Title: Uncharacterized protein At1g32520 (At1g32520), Arabidopsis thaliana

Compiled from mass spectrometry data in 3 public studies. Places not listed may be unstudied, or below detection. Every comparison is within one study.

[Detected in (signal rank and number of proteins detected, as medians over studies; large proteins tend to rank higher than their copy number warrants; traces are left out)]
* leaf	#2000 of 3100 (1 study)
* whole plant	#7100 of 10000 (1 study)

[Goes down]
* seedlings of Arabidopsis thaliana Col-0 | 150 mM NaCl for 2 days vs untreated, in Col-0 | 2.8x (n=3)